PA3729 (Flotillin family protein) in Pseudomonas aeruginosa

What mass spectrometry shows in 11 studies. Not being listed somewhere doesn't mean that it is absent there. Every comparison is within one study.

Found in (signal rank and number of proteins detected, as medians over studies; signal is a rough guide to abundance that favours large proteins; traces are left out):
* cultured cells (Pseudomonas aeruginosa with Pseudomonas phage WCHPA-P1) — #320 of 3400 (1 study)
* cultured cells (Pseudomonas aeruginosa with Pseudomonas phage phiKZ) — #420 of 3000 (2 studies, 140 to 690)
* cultured cells — #480 of 3100 (8 studies, middle half 270 to 620)
* intracellular in epithelial cells (Pseudomonas aeruginosa with Homo sapiens) — #750 of 4200 (1 study)

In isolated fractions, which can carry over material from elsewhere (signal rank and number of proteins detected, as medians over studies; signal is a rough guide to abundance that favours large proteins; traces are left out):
* cultured cells, extracellular vesicles — #110 of 1200 (1 study)

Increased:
* Pseudomonas aeruginosa clinical isolate LESB58 grown in cation-adjusted Mueller-Hinton broth | carbenicillin (4 h) vs untreated 4 h control | 6.3-fold (n=4)
* Pseudomonas aeruginosa clinical isolate LESlike1 grown in cation-adjusted Mueller-Hinton broth | carbenicillin (4 h) vs untreated 4 h control | 3.3-fold (n=4)